== Ogdh1, 2-oxoglutarate dehydrogenase, mitochondrial, Drosophila melanogaster ==

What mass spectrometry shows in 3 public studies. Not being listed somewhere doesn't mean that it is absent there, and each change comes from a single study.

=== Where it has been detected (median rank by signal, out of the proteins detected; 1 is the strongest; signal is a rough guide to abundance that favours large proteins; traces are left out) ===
  testis	rank 360 of 5700 (1 study)
  S2 cells	rank 300 of 1400 (1 study)
  S2 cells (Drosophila melanogaster with Cricket paralysis virus)	rank 340 of 1400 (1 study)
  embryo	rank 410 of 1600 (1 study)